Bordetella pertussis Probable short-chain dehydrogenase (BP0813)

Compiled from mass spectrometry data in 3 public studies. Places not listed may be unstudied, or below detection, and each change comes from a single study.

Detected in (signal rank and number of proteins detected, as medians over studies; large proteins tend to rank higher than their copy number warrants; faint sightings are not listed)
• cultured cells	#970 of 1900 (2 studies, 860 to 1100)

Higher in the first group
• hfq deletion vs wild type, both in iron-replete medium [Bordetella pertussis Tohama I cultured in Steiner-Scholte medium]: 1.9× (n=4)
• hfq deletion vs wild type, both in iron-depleted medium [Bordetella pertussis Tohama I cultured in Steiner-Scholte medium]: 3.5× (n=4)
• iron-depleted vs iron-replete medium, hfq mutant [Bordetella pertussis Tohama I cultured in Steiner-Scholte medium]: 2.5× (n=4)